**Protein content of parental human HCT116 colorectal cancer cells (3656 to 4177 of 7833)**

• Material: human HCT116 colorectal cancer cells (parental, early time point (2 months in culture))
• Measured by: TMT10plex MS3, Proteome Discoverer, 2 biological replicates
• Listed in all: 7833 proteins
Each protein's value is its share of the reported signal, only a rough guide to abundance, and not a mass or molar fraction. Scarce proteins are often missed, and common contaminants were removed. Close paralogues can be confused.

| gene name | amount (ppm) | seen in |
| --- | --- | --- |
| MELK | 52 | 2/2 |
| CUTC | 52 | 2/2 |
| NAB2 | 52 | 2/2 |
| HNRNPH2 | 52 | 2/2 |
| UNC119B | 52 | 2/2 |
| SENP3 | 52 | 2/2 |
| PIGK | 52 | 2/2 |
| USE1 | 52 | 2/2 |
| AURKA | 52 | 2/2 |
| SNRPGP15 | 52 | 2/2 |
| SPRYD4 | 52 | 2/2 |
| MED1 | 52 | 2/2 |
| NFAT5 | 52 | 2/2 |
| GLRX5 | 52 | 2/2 |
| EPN1 | 52 | 2/2 |
| STX3 | 52 | 2/2 |
| MRPL28 | 52 | 2/2 |
| PMVK | 52 | 2/2 |
| EMC2 | 52 | 2/2 |
| KIF20A | 52 | 2/2 |
| TST | 52 | 2/2 |
| SMYD5 | 51 | 2/2 |
| ATG3 | 51 | 2/2 |
| CDKAL1 | 51 | 2/2 |
| SVIL | 51 | 2/2 |
| MEN1 | 51 | 2/2 |
| TIA1 | 51 | 2/2 |
| RPE | 51 | 2/2 |
| WDR45B | 51 | 2/2 |
| DPH5 | 51 | 2/2 |
| PARG | 51 | 2/2 |
| MAP3K7 | 51 | 2/2 |
| RAD54B | 51 | 2/2 |
| RABL2A | 51 | 2/2 |
| MXRA7 | 51 | 2/2 |
| USP13 | 51 | 2/2 |
| BROX | 51 | 2/2 |
| TRIM56 | 51 | 2/2 |
| CISD1 | 51 | 2/2 |
| CHCHD4 | 51 | 2/2 |
| LYPLAL1 | 51 | 2/2 |
| FNBP4 | 51 | 2/2 |
| MMTAG2 | 51 | 2/2 |
| C19orf25 | 51 | 2/2 |
| ITGB5 | 51 | 2/2 |
| LRRC1 | 51 | 2/2 |
| PEX5 | 51 | 2/2 |
| TBP | 51 | 2/2 |
| TSC22D1 | 51 | 2/2 |
| LAMTOR1 | 51 | 2/2 |
| TANC1 | 51 | 2/2 |
| AGTRAP | 51 | 2/2 |
| TFCP2 | 51 | 2/2 |
| DCTN5 | 51 | 2/2 |
| MED20 | 51 | 2/2 |
| XPNPEP3 | 51 | 2/2 |
| COG6 | 50 | 2/2 |
| SYNJ2BP | 50 | 2/2 |
| MARS2 | 50 | 2/2 |
| RABGEF1 | 50 | 2/2 |
| DHX34 | 50 | 2/2 |
| GRPEL2 | 50 | 2/2 |
| ETHE1 | 50 | 2/2 |
| SNUPN | 50 | 2/2 |
| NSL1 | 50 | 2/2 |
| NDRG1 | 50 | 2/2 |
| COPS7B | 50 | 2/2 |
| TRIM26 | 50 | 2/2 |
| MAPK8 | 50 | 2/2 |
| FBXO28 | 50 | 2/2 |
| FAM177A1 | 50 | 2/2 |
| MAX | 50 | 2/2 |
| CAPN7 | 50 | 2/2 |
| EXOSC4 | 50 | 2/2 |
| AJUBA | 50 | 2/2 |
| NMT2 | 50 | 2/2 |
| ESPL1 | 50 | 2/2 |
| IMPACT | 50 | 2/2 |
| CHLSN | 50 | 2/2 |
| SLC7A11 | 50 | 2/2 |
| APLP2 | 50 | 2/2 |
| ASCC2 | 50 | 2/2 |
| DGLUCY | 50 | 2/2 |
| AKAP17A | 50 | 2/2 |
| CIBAR1 | 50 | 2/2 |
| HAUS1 | 50 | 2/2 |
| NARS2 | 50 | 2/2 |
| MRPL54 | 49 | 2/2 |
| ABCB7 | 49 | 2/2 |
| ASAP1 | 49 | 2/2 |
| DOCK6 | 49 | 2/2 |
| FAM98B | 49 | 2/2 |
| FKBP2 | 49 | 2/2 |
| MRPL33 | 49 | 2/2 |
| UFSP2 | 49 | 2/2 |
| CHTOP | 49 | 2/2 |
| HAUS3 | 49 | 2/2 |
| WRAP53 | 49 | 2/2 |
| UCHL3 | 49 | 2/2 |
| CIZ1 | 49 | 2/2 |
| POLR2I | 49 | 2/2 |
| ANKS1A | 49 | 2/2 |
| MTX2 | 49 | 2/2 |
| PPIP5K2 | 49 | 2/2 |
| PTDSS1 | 49 | 2/2 |
| COPE | 49 | 2/2 |
| STX12 | 49 | 2/2 |
| HIBADH | 49 | 2/2 |
| POGLUT1 | 49 | 2/2 |
| LENG8 | 49 | 2/2 |
| MSMO1 | 49 | 2/2 |
| ZBTB21 | 49 | 2/2 |
| ZBTB11 | 49 | 2/2 |
| OSTF1 | 49 | 2/2 |
| LANCL2 | 49 | 2/2 |
| SSR4 | 49 | 2/2 |
| TTC5 | 49 | 2/2 |
| ETFDH | 49 | 2/2 |
| SNX17 | 48 | 2/2 |
| PPP6R2 | 48 | 2/2 |
| LSM3 | 48 | 2/2 |
| PHKB | 48 | 2/2 |
| TRAPPC11 | 48 | 2/2 |
| PFKFB2 | 48 | 2/2 |
| MEMO1 | 48 | 2/2 |
| SBF1 | 48 | 2/2 |
| INPPL1 | 48 | 2/2 |
| SLC25A6 | 48 | 2/2 |
| GFER | 48 | 2/2 |
| OSGEP | 48 | 2/2 |
| TNK1 | 48 | 2/2 |
| SIPA1 | 48 | 2/2 |
| BRCC3 | 48 | 2/2 |
| EEF2K | 48 | 2/2 |
| CD46 | 48 | 2/2 |
| EXOC6B | 48 | 2/2 |
| CDKN2AIPNL | 48 | 2/2 |
| SPAST | 48 | 2/2 |
| TMEM201 | 48 | 2/2 |
| ACSL1 | 48 | 2/2 |
| IRF3 | 48 | 2/2 |
| HACL1 | 48 | 2/2 |
| PDXP | 48 | 2/2 |
| EI24 | 48 | 2/2 |
| ABCC2 | 48 | 2/2 |
| SMURF2 | 48 | 2/2 |
| TRIM65 | 48 | 2/2 |
| UBE2D1 | 48 | 2/2 |
| ATP6V1D | 48 | 2/2 |
| HERC5 | 48 | 2/2 |
| RALB | 48 | 2/2 |
| FLAD1 | 48 | 2/2 |
| STEAP1 | 48 | 2/2 |
| GALM | 48 | 2/2 |
| NOL3 | 48 | 2/2 |
| DDHD1 | 48 | 2/2 |
| SLAIN2 | 48 | 2/2 |
| POFUT2 | 47 | 2/2 |
| SSU72 | 47 | 2/2 |
| UBA52 | 47 | 2/2 |
| BABAM1 | 47 | 2/2 |
| GSK3B | 47 | 2/2 |
| PRKD2 | 47 | 2/2 |
| ZNF644 | 47 | 2/2 |
| EMSY | 47 | 2/2 |
| SRGAP1 | 47 | 2/2 |
| TADA3 | 47 | 2/2 |
| TUBB2A | 47 | 2/2 |
| PHF2 | 47 | 2/2 |
| NBN | 47 | 2/2 |
| TMEM165 | 47 | 2/2 |
| AP2S1 | 47 | 2/2 |
| ARL6IP4 | 47 | 2/2 |
| ARMC8 | 47 | 2/2 |
| MSRA | 47 | 2/2 |
| ORC1 | 47 | 2/2 |
| CENPV | 47 | 2/2 |
| KIAA2013 | 47 | 2/2 |
| ANKRD28 | 47 | 2/2 |
| ARHGEF16 | 47 | 2/2 |
| TOMM5 | 47 | 1/2 |
| RTN3 | 47 | 2/2 |
| TMEM70 | 47 | 2/2 |
| NSMCE2 | 47 | 2/2 |
| SDC4 | 47 | 2/2 |
| SCO1 | 47 | 2/2 |
| RBM42 | 47 | 2/2 |
| NOPCHAP1 | 47 | 2/2 |
| RAB23 | 47 | 2/2 |
| MAPK13 | 47 | 2/2 |
| EIF2B2 | 47 | 2/2 |
| UBE2J1 | 47 | 2/2 |
| AARS2 | 47 | 2/2 |
| TLK2 | 47 | 2/2 |
| RDH14 | 47 | 2/2 |
| KGD4 | 47 | 2/2 |
| SOAT1 | 46 | 2/2 |
| ELMOD2 | 46 | 2/2 |
| ADO | 46 | 2/2 |
| STMN3 | 46 | 2/2 |
| TNFRSF10A | 46 | 2/2 |
| GNPDA2 | 46 | 2/2 |
| SLC25A20 | 46 | 2/2 |
| ATG4B | 46 | 2/2 |
| UBXN6 | 46 | 2/2 |
| CLMN | 46 | 2/2 |
| UNG | 46 | 2/2 |
| SDSL | 46 | 2/2 |
| DNAAF10 | 46 | 2/2 |
| TMEM106B | 46 | 2/2 |
| SMYD3 | 46 | 2/2 |
| PIGT | 46 | 2/2 |
| LPCAT3 | 46 | 2/2 |
| ITGA5 | 46 | 2/2 |
| TSEN2 | 46 | 2/2 |
| CYB5R2 | 46 | 2/2 |
| CUSTOS | 46 | 2/2 |
| ZBTB7B | 46 | 2/2 |
| SELENOO | 46 | 2/2 |
| STX8 | 46 | 2/2 |
| MELTF | 46 | 2/2 |
| NUBP2 | 46 | 2/2 |
| TXNL4A | 46 | 2/2 |
| LMAN2L | 46 | 2/2 |
| PALM | 46 | 2/2 |
| ATP2B4 | 46 | 2/2 |
| SNAPIN | 46 | 2/2 |
| STK38 | 46 | 2/2 |
| VSNL1 | 46 | 2/2 |
| RNF25 | 46 | 2/2 |
| RIPK1 | 46 | 2/2 |
| PTPN9 | 46 | 2/2 |
| POP4 | 46 | 2/2 |
| HS2ST1 | 46 | 2/2 |
| POFUT1 | 46 | 2/2 |
| ZDHHC5 | 46 | 2/2 |
| ARPIN | 46 | 2/2 |
| CEP43 | 45 | 2/2 |
| ZNG1A | 45 | 2/2 |
| BLTP3A | 45 | 2/2 |
| ANO6 | 45 | 2/2 |
| ZNF330 | 45 | 2/2 |
| MIF | 45 | 2/2 |
| ELP4 | 45 | 2/2 |
| DNAJC10 | 45 | 2/2 |
| FBXO6 | 45 | 2/2 |
| NAA16 | 45 | 2/2 |
| NSMCE4A | 45 | 2/2 |
| THEM6 | 45 | 2/2 |
| SUOX | 45 | 2/2 |
| TSNAXIP1 | 45 | 2/2 |
| RER1 | 45 | 2/2 |
| HMGN4 | 45 | 2/2 |
| BLTP3B | 45 | 2/2 |
| MTMR6 | 45 | 2/2 |
| USP47 | 45 | 2/2 |
| RNF31 | 45 | 2/2 |
| TXNRD2 | 45 | 2/2 |
| NKTR | 45 | 2/2 |
| PEF1 | 45 | 2/2 |
| TIMM23 | 45 | 2/2 |
| NECTIN3 | 45 | 2/2 |
| HOMER1 | 45 | 2/2 |
| GPATCH1 | 45 | 2/2 |
| DHX32 | 45 | 2/2 |
| PATL1 | 45 | 2/2 |
| KTI12 | 45 | 2/2 |
| TMX3 | 45 | 2/2 |
| INTS14 | 45 | 2/2 |
| ACOT13 | 45 | 2/2 |
| FTSJ1 | 45 | 2/2 |
| RRP8 | 45 | 2/2 |
| PDE4DIP | 45 | 2/2 |
| CHMP3 | 44 | 2/2 |
| NFX1 | 44 | 2/2 |
| ATP5F1E | 44 | 2/2 |
| LAMTOR5 | 44 | 2/2 |
| DYNLRB1 | 44 | 2/2 |
| WDCP | 44 | 2/2 |
| NSMCE1 | 44 | 2/2 |
| CKS2 | 44 | 2/2 |
| UBE2E1 | 44 | 2/2 |
| HLA-C | 44 | 2/2 |
| SCAMP1 | 44 | 2/2 |
| UCK2 | 44 | 2/2 |
| PEX1 | 44 | 2/2 |
| MRPL4 | 44 | 2/2 |
| ZFP91 | 44 | 2/2 |
| LAMTOR2 | 44 | 2/2 |
| ELMO2 | 44 | 2/2 |
| OTUD7B | 44 | 2/2 |
| TUT1 | 44 | 2/2 |
| THEM4 | 44 | 2/2 |
| DDX19B | 44 | 2/2 |
| ZBTB7A | 44 | 2/2 |
| RHOT1 | 44 | 2/2 |
| SAR1B | 44 | 2/2 |
| NAA20 | 44 | 2/2 |
| MIB1 | 44 | 2/2 |
| BID | 44 | 2/2 |
| PBXIP1 | 44 | 2/2 |
| ADA | 44 | 2/2 |
| GTF2H1 | 44 | 2/2 |
| RBFA | 44 | 2/2 |
| ZFAND6 | 44 | 2/2 |
| TRIAP1 | 44 | 2/2 |
| KIF3A | 44 | 2/2 |
| PALM2AKAP2 | 44 | 2/2 |
| GTF3A | 44 | 2/2 |
| PROSER2 | 44 | 2/2 |
| CSTF2T | 43 | 2/2 |
| PPP1CC | 43 | 2/2 |
| ATP1A3 | 43 | 2/2 |
| CCDC186 | 43 | 2/2 |
| PARP14 | 43 | 2/2 |
| PC | 43 | 2/2 |
| BABAM2 | 43 | 2/2 |
| DPH2 | 43 | 2/2 |
| IBTK | 43 | 2/2 |
| FAM76B | 43 | 2/2 |
| STEAP3 | 43 | 2/2 |
| RPUSD4 | 43 | 2/2 |
| MLF2 | 43 | 2/2 |
| NME2 | 43 | 1/2 |
| ENOPH1 | 43 | 2/2 |
| VPS37A | 43 | 2/2 |
| LRCH3 | 43 | 2/2 |
| EMC10 | 43 | 2/2 |
| METTL8 | 43 | 2/2 |
| HOMER3 | 43 | 2/2 |
| CPNE2 | 43 | 2/2 |
| GLTP | 43 | 2/2 |
| DIAPH2 | 43 | 2/2 |
| SAPCD2 | 43 | 2/2 |
| CFAP36 | 43 | 2/2 |
| RPAP2 | 43 | 2/2 |
| MAGI1 | 43 | 2/2 |
| TAF1 | 43 | 2/2 |
| FLOT1 | 43 | 2/2 |
| MED15 | 43 | 2/2 |
| SLC44A2 | 43 | 2/2 |
| RRAGA | 42 | 2/2 |
| C2orf69 | 42 | 2/2 |
| GTF2A2 | 42 | 2/2 |
| RAPGEF6 | 42 | 2/2 |
| S100A2 | 42 | 2/2 |
| RALGAPA1 | 42 | 2/2 |
| DPYSL5 | 42 | 2/2 |
| NRBF2 | 42 | 2/2 |
| EAPP | 42 | 2/2 |
| FAHD2A | 42 | 2/2 |
| AAK1 | 42 | 2/2 |
| CAAP1 | 42 | 2/2 |
| ZFC3H1 | 42 | 2/2 |
| PEA15 | 42 | 2/2 |
| TMEM30A | 42 | 2/2 |
| VPS26B | 42 | 2/2 |
| ASRGL1 | 42 | 2/2 |
| NRAS | 42 | 2/2 |
| TCEAL4 | 42 | 2/2 |
| TTC12 | 42 | 2/2 |
| MTMR1 | 42 | 2/2 |
| EHBP1 | 42 | 2/2 |
| HRAS | 42 | 2/2 |
| RBM7 | 42 | 2/2 |
| GPAA1 | 42 | 2/2 |
| TGIF1 | 42 | 2/2 |
| MRPL22 | 42 | 2/2 |
| DGKA | 42 | 2/2 |
| MED13L | 42 | 2/2 |
| CCS | 42 | 2/2 |
| RP2 | 42 | 2/2 |
| HMG20B | 42 | 2/2 |
| UXT | 42 | 2/2 |
| ARL8B | 42 | 2/2 |
| SUMO3 | 42 | 2/2 |
| FZD6 | 42 | 2/2 |
| SEPTIN11 | 42 | 2/2 |
| ELF1 | 42 | 2/2 |
| LGALSL | 42 | 2/2 |
| NPTN | 42 | 2/2 |
| FLYWCH2 | 42 | 2/2 |
| NEDD4L | 42 | 2/2 |
| RSBN1 | 42 | 2/2 |
| SCD5 | 42 | 2/2 |
| OARD1 | 42 | 2/2 |
| UBE2R2 | 42 | 2/2 |
| SETD1A | 42 | 2/2 |
| SMYD2 | 42 | 2/2 |
| PEX11B | 42 | 2/2 |
| SUMO1 | 42 | 2/2 |
| RPS19BP1 | 41 | 2/2 |
| EIPR1 | 41 | 2/2 |
| TM9SF1 | 41 | 2/2 |
| PLD3 | 41 | 2/2 |
| HEATR5B | 41 | 2/2 |
| PAPOLG | 41 | 2/2 |
| USP4 | 41 | 2/2 |
| NME2P1 | 41 | 2/2 |
| KCTD3 | 41 | 2/2 |
| NDUFA6 | 41 | 2/2 |
| NUFIP1 | 41 | 2/2 |
| VPS41 | 41 | 2/2 |
| DNAJC15 | 41 | 2/2 |
| SMG6 | 41 | 2/2 |
| LGMN | 41 | 2/2 |
| SMAP2 | 41 | 2/2 |
| HSPA13 | 41 | 2/2 |
| SIRT5 | 41 | 2/2 |
| GMNN | 41 | 2/2 |
| ERG28 | 41 | 2/2 |
| NEIL2 | 41 | 2/2 |
| CYFIP2 | 41 | 2/2 |
| ZNF574 | 41 | 2/2 |
| SAP130 | 41 | 2/2 |
| CDCA3 | 41 | 2/2 |
| EZH2 | 41 | 2/2 |
| RRN3 | 41 | 2/2 |
| FRAS1 | 41 | 2/2 |
| ARIH2 | 41 | 2/2 |
| POLR1F | 41 | 2/2 |
| AGPAT3 | 41 | 2/2 |
| PDCD2L | 41 | 2/2 |
| PLEKHA5 | 41 | 2/2 |
| CTDSPL2 | 40 | 2/2 |
| GOLIM4 | 40 | 2/2 |
| EMC6 | 40 | 2/2 |
| MVK | 40 | 2/2 |
| CD109 | 40 | 2/2 |
| ZNF146 | 40 | 2/2 |
| SMARCD1 | 40 | 2/2 |
| MYADM | 40 | 2/2 |
| ST14 | 40 | 2/2 |
| COG8 | 40 | 2/2 |
| ACTR5 | 40 | 2/2 |
| TRA2B | 40 | 2/2 |
| CHMP1B | 40 | 2/2 |
| CLU | 40 | 2/2 |
| LTBR | 40 | 2/2 |
| CMC2 | 40 | 2/2 |
| KHDC4 | 40 | 2/2 |
| AURKB | 40 | 2/2 |
| PTGR2 | 40 | 2/2 |
| PURB | 40 | 2/2 |
| ZNF217 | 40 | 2/2 |
| TRAPPC13 | 40 | 2/2 |
| DNAJC21 | 40 | 2/2 |
| TWNK | 40 | 2/2 |
| HERC1 | 40 | 2/2 |
| SMG7 | 40 | 2/2 |
| MGST3 | 40 | 2/2 |
| TDRD7 | 40 | 2/2 |
| DCAF16 | 40 | 2/2 |
| MRPS33 | 40 | 2/2 |
| JAK1 | 40 | 2/2 |
| IBA57 | 40 | 2/2 |
| MLPH | 40 | 2/2 |
| BRD7 | 40 | 2/2 |
| DR1 | 40 | 2/2 |
| PUDP | 40 | 2/2 |
| SURF4 | 39 | 2/2 |
| MMAB | 39 | 2/2 |
| TMEM41B | 39 | 2/2 |
| USP33 | 39 | 2/2 |
| RAD51AP1 | 39 | 2/2 |
| SIL1 | 39 | 2/2 |
| KIF18A | 39 | 2/2 |
| SSNA1 | 39 | 2/2 |
| CLK3 | 39 | 2/2 |
| C1orf198 | 39 | 2/2 |
| PDPK1 | 39 | 2/2 |
| BLOC1S5 | 39 | 2/2 |
| TSC2 | 39 | 2/2 |
| ZWINT | 39 | 2/2 |
| IFRD2 | 39 | 2/2 |
| SNRNP27 | 39 | 2/2 |
| PCNT | 39 | 2/2 |
| FAH | 39 | 2/2 |
| RIMOC1 | 39 | 2/2 |
| PPP1R12C | 39 | 2/2 |
| RPL37 | 39 | 1/2 |
| TCF12 | 39 | 2/2 |
| MED29 | 39 | 2/2 |
| COA4 | 39 | 2/2 |
| TOM1 | 39 | 2/2 |
| CLYBL | 39 | 2/2 |
| ASCC1 | 39 | 2/2 |
| SGTB | 39 | 2/2 |
| OCRL | 39 | 2/2 |
| TRAPPC5 | 39 | 2/2 |
| CASP2 | 38 | 2/2 |
| MED27 | 38 | 2/2 |
| MID1IP1 | 38 | 2/2 |
| CROCC | 38 | 2/2 |
| PGM2L1 | 38 | 2/2 |
| NDUFB6 | 38 | 2/2 |
| RANBP9 | 38 | 2/2 |
| FIS1 | 38 | 2/2 |
| NUDT3 | 38 | 2/2 |
| RNASET2 | 38 | 2/2 |
| CRIP1 | 38 | 2/2 |
| PIP4K2A | 38 | 2/2 |
| MAN1A2 | 38 | 2/2 |
| PLEK2 | 38 | 2/2 |
| SULT1A1 | 38 | 2/2 |
| EPHB4 | 38 | 2/2 |
| COMMD8 | 38 | 2/2 |
| SIRPA | 38 | 2/2 |
| CLCN3 | 38 | 2/2 |
| MICAL1 | 38 | 2/2 |
| LMF2 | 38 | 2/2 |
| SLC39A10 | 38 | 2/2 |
| SLC38A5 | 38 | 2/2 |
| ABI1 | 38 | 2/2 |
| RNF10 | 38 | 2/2 |
| LLPH | 38 | 2/2 |
| MRPL10 | 38 | 2/2 |
| VIPAS39 | 38 | 2/2 |
| AK6 | 38 | 2/2 |
| MRPL57 | 38 | 2/2 |
| INTS10 | 38 | 2/2 |
| MRE11 | 38 | 2/2 |